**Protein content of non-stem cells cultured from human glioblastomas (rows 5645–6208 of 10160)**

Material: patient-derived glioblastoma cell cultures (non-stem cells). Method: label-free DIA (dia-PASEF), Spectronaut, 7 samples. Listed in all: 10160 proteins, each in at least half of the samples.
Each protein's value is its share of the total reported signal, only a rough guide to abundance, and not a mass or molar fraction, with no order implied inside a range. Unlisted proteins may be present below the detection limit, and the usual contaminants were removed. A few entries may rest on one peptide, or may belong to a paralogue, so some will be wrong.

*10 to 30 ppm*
* ABCA1
* ABHD11
* ABHD5
* ABL1
* ABLIM1
* ABT1
* ACAD11
* ACSF3
* ACVR1
* ADAM12
* ADAMTS1
* ADGRF5
* AFAP1L2
* AFTPH
* AGAP3
* AJUBA
* ALS2
* AMZ2
* ANAPC2
* ANAPC4
* ANKRD44
* ANKRD49
* AOC1
* APLP2
* APOBEC3B
* ARF1
* ARFGEF3
* ARHGAP6
* ARHGEF11
* ARL15
* ARL8B
* ARLN
* ARRB2
* ASDURF
* ASH2L
* ASXL2
* ATF6B
* ATF7IP
* ATP9A
* ATP9B
* AVIL
* AZI2
* BAG1
* BBS1
* BET1L
* BICC1
* BLOC1S5
* BOD1
* BORCS7
* BORCS8
* BRAF
* BUD23
* C6orf120
* CAAP1
* CARMIL1
* CASP2
* CBLL1
* CCDC25
* CCDC51
* CCM2
* CCNC
* CCNE1
* CCPG1
* CD36
* CD46
* CDC42EP4
* CDKN1A
* CELSR1
* CENPF
* CEP170B
* CEP41
* CERS6
* CES1P1
* CES2
* CGGBP1
* CGN
* CHD7
* CHD8
* CHL1
* CHML
* CHPT1
* CKAP2
* CLCN3
* CLDND1
* CLIC3
* CLIC6
* CLN8
* CLSTN1
* CMTR2
* CNEP1R1
* CNNM2
* CNOT6L
* CNOT8
* COIL
* COL11A1
* COLGALT2
* COMP
* COX8A
* CRABP2
* CSNK1G1
* CTBS
* CTSF
* CWF19L1
* CYP27A1
* CYP2U1
* CYTH1
* CYTH2
* D2HGDH
* DACT3
* DAPK1
* DCAF6
* DCLK2
* DDB2
* DDHD2
* DDX51
* DEF6
* DEPDC1
* DHODH
* DHRS7B
* DHRSX
* DHTKD1
* DHX37
* DLC1
* DNAJC14
* DNAJC6
* DNAL1
* DPH3
* DPP4
* DR1
* DTWD2
* DUSP12
* DVL3
* EAF1
* ECM1
* ECT2
* EGFLAM
* EIF4ENIF1
* ELMO1
* ELP2
* ELP4
* ELP6
* EMC10
* ENTPD4
* EPB41L5
* EPHA3
* EPHB4
* ERAL1
* ERG28
* ESCO1
* EVI5L
* EXT1
* FABP7
* FAM107B
* FAM136A
* FAM20B
* FAM53C
* FANCD2
* FBXO22
* FBXO4
* FBXO9
* FCHSD1
* FER
* FEZ2
* FN3K
* FRAS1
* FRMD6
* FSIP1
* FUNDC1
* FZD1
* FZD2
* GALNT11
* GASK1B
* GATB
* GCAT
* GDA
* GFPT2
* GGPS1
* GINS2
* GLB1L
* GLE1
* GNB5
* GNG11
* GNL3L
* GNPTG
* GOSR2
* GPATCH11
* GRK5
* GRN
* GSTM4
* GTF2A2
* GTF3C5
* GUCY1B1
* H2BC11/H2BC17/H2BC3/…
* HACD1
* HAUS1
* HAUS5
* HAUS8
* HAX1
* HDAC5
* HDGFL3
* HECA
* HECTD4
* HEPH
* HERC2
* HEXIM1
* HLA-DPB1
* HMGA2
* HMGB2
* HOOK1
* HPSE
* HUS1
* HVCN1
* IBA57
* ICOSLG
* IDS
* IFI30
* IFI44
* IFT140
* IFT81
* IL13RA1
* IL18
* INA
* ING5
* INHBA
* INO80B
* INO80C
* INTS1
* INTS4
* INTS9
* IQCJ-SCHIP1/SCHIP1
* IRAK2
* IRF2BP1
* ITPK1
* JUN
* JUND
* KALRN
* KBTBD2
* KCNIP1
* KCNK6
* KCNN4
* KCTD1
* KCTD5
* KDM5D
* KDM6B
* KEAP1
* KIAA0319L
* KIF1C
* KLHL11
* KNOP1
* KPNA5
* KRR1
* KTI12
* KYAT1
* LACC1
* LARP7
* LAYN
* LBH
* LGALS9B/LGALS9C
* LGR5
* LIG4
* LIN54
* LIN9
* LPIN2
* LRIG1
* LSAMP
* LURAP1L
* LYAR
* LYRM1
* LYRM2
* LZTS2
* MAD2L1BP
* MAK16
* MAP3K6
* MAP4K3
* MAPKAPK3
* MATN2
* MBNL2
* MCC
* MCF2L
* MED18
* MED19
* MED25
* MEN1
* MET
* METTL16
* METTL21A
* METTL5
* MFSD8
* MGRN1
* MIB1
* MINDY2
* MKLN1
* MORC2
* MORF4L1
* MPHOSPH6
* MPV17L2
* MRPL14
* MRPL34
* MRPL52
* MRPL53
* MRPL55
* MRPS24
* MT-ND5
* MTA3
* MTARC2
* MTMR14
* N4BP2
* NAAA
* NAB2
* NANP
* NATD1
* NDUFAF7
* NDUFB4
* NELFE
* NFKBIE
* NGLY1
* NHLRC3
* NHSL2
* NID1
* NID2
* NIPBL
* NKRF
* NMRAL1
* NMRK1
* NOC4L
* NOCT
* NOM1
* NOP53
* NPR2
* NPRL3
* NR2C2
* NSA2
* NSMAF
* OLFML3
* ORC5
* OSCP1
* OXSM
* PAFAH2
* PAPPA
* PARP10
* PAXBP1
* PBLD
* PBRM1
* PCNT
* PDZD11
* PEX1
* PEX12
* PGAP2
* PHAF1
* PHLDA1
* PHRF1
* PIGB
* PIK3CD
* PINX1
* PIP5K1A
* PITPNC1
* PLCD3
* PLEKHA3
* POLR1B
* POLR1E
* POLR2J
* POP4
* POT1
* PPM1F
* PPP1R3F
* PRAG1
* PRG4
* PRKCD
* PRMT3
* PROSER3
* PRPF39
* PRXL2B
* PTAR1
* PTCD1
* PTCD2
* PTGER4
* PTPN14
* PTPN21
* PUM2
* PYGO2
* RAB22A
* RAB3C
* RAB7B
* RABGAP1L
* RAPGEF2
* RASGRP2
* RASL12
* RASSF4
* RBM15B
* RBM28
* RBM33
* RBM34
* RCE1
* RCOR1
* RENBP
* RGL2
* RGMA
* RGN
* RHBDD3
* RHBDF1
* RLIG1
* RMND5A
* RNF167
* RNF187
* RNF25
* RNF41
* RNGTT
* ROGDI
* ROR2
* RPF2
* RPL22L1
* RPP38
* RRP9
* RSL24D1
* RSRC2
* RUSC1
* S100A9
* SCAP
* SCIN
* SCML2
* SCRN2
* SEC22A
* SELENOS
* SEPTIN6
* SERF2
* SFRP4
* SGMS1
* SGSH
* SH2D4A
* SIGMAR1
* SKA2
* SLC15A4
* SLC25A25
* SLC25A32
* SLC35C1
* SLC39A13
* SLC7A6OS
* SLC8A1
* SLIT1
* SLX9
* SMAP
* SMG1
* SMG5
* SMG6
* SNX29
* SNX7
* SOD3
* SORL1
* SOWAHC
* SPAG1
* SPATA2
* SPATA20
* SPC25
* SPIN1
* SPP1
* SRC
* SS18
* STARD10
* STEAP2
* STRBP
* STS
* STX17
* STXBP5
* SUPT4H1
* SV2A
* SVIL
* SYTL2
* SYTL4
* SYVN1
* TACC3
* TAF6L
* TAPT1
* TAT
* TBC1D10A
* TBC1D7
* TBC1D8B
* TDG
* TDRKH
* TEAD1
* TECPR1
* TGFBR1
* THOC1
* TIE1
* TIMM21
* TIMM29
* TLE1
* TMBIM6
* TMCO4
* TMEM126B
* TMEM127
* TMEM208
* TMEM230
* TMEM248
* TMEM41A
* TMEM50A
* TMEM50B
* TMEM59
* TMEM63A
* TMSB10
* TMT1B
* TNIP2
* TNK2
* TNR
* TPRG1L
* TRAF1
* TRAF3
* TRANK1
* TRIM8
* TRIM9
* TRMT11
* TRMT6
* TRPC4AP
* TSC22D4
* TSPYL1
* TTC13
* TTC28
* TTC9
* TULP3
* TXLNG
* TXNDC15
* TXNDC16
* UBE2J1
* UBE2S
* UBIAD1
* UBOX5
* UBQLN1
* UCK2
* UQCRH
* USF1
* USP32
* USP34
* UTP14A
* UTP20
* UTP3
* UTP6
* UVRAG
* VMA22
* WDR17
* WDR19
* WDR41
* WDR45B
* WDR70
* WDR73
* WDR81
* WDSUB1
* WIPI1
* WRAP53
* WRNIP1
* WSB2
* YPEL5
* YTHDC1
* ZBTB21
* ZBTB7A
* ZC3H14
* ZC3H6
* ZC4H2
* ZFAT
* ZFP91
* ZHX3
* ZNF100
* ZNF330
* ZNF460
* ZNF830
* ZSCAN18